## Pseudomonas aeruginosa kdsA (2-dehydro-3-deoxyphosphooctonate aldolase)

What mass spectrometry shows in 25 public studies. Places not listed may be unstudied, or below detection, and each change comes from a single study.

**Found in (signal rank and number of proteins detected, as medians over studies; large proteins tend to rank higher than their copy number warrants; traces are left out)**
cultured cells (Pseudomonas aeruginosa with Pseudomonas phage phiKZ)	#470 of 3000 (2 studies, 320 to 610)
cultured cells	#510 of 2700 (19 studies, middle half 380 to 590)
cultured cells (Pseudomonas aeruginosa with Pseudomonas phage WCHPA-P1)	#600 of 3400 (1 study)
intracellular in epithelial cells (Pseudomonas aeruginosa with Homo sapiens)	#840 of 4200 (1 study)
pellicle biofilm	#1100 of 1800 (1 study)

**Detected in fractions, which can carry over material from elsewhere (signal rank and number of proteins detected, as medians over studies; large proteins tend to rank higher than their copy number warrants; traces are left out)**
cultured cells, culture medium	#100 of 590 (1 study)
cultured cells, soluble fraction	#320 of 2200 (1 study)
cultured cells, membranes	#670 of 3600 (1 study)

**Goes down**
Pseudomonas aeruginosa PA14 liquid cultures | 10 h vs 1 h of growth | 1.7× (n=4)